## COX2 – Cytochrome c oxidase subunit 2, Candida albicans

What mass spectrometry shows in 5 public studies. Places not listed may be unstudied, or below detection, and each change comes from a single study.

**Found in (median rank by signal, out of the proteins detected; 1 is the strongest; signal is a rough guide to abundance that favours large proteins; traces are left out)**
  cultured cells: no. 450 of 3600 (3 studies, 330 to 1100)
  bone marrow-derived macrophages (Mus musculus with Candida albicans): no. 800 of 9300 (1 study)

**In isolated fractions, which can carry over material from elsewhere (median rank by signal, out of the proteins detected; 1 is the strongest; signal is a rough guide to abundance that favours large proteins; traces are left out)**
  cultured cells, mitochondria: no. 49 of 2000 (1 study)

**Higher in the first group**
  Spider medium vs YNB minimal medium, in Candida albicans SC5314 cells: 2.2x (n=4)

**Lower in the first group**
  gid4 deletion vs wild type, 15 min copper stress, in Candida albicans cells: 1.6x (n=3)
  15 min copper stress vs before copper, wild type, in Candida albicans cells: 1.7x (n=3)